Clostridioides difficile rho Transcription termination factor Rho

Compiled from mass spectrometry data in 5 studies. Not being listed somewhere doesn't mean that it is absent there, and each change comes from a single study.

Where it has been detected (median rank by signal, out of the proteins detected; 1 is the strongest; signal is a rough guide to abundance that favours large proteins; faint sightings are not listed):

cultured cells (Clostridioides difficile with Agathobacter rectalis) [#320 of 1700 (1 study)]
spores [#280 of 1100 (1 study)]
cultured cells [#530 of 1600 (3 studies, 260 to 590)]

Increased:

spores vs vegetative cells — spores of Clostridioides difficile 630 vs vegetative cells of Clostridioides difficile 630 grown in culture — 4.5x (n=3)